## PF3D7_0322100 (mRNA 5'-phosphatase) in Plasmodium falciparum

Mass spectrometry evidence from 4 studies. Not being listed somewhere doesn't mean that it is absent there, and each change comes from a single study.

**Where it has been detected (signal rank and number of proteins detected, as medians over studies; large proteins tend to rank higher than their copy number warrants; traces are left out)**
cultured cells	#1500 of 3800 (2 studies, 1500 to 1600)
cultured cells (Plasmodium falciparum with Homo sapiens)	#1700 of 2600 (1 study)
gametocytes	#2800 of 4300 (1 study)
asexual blood stage (Plasmodium falciparum with Homo sapiens)	#3600 of 5900 (1 study)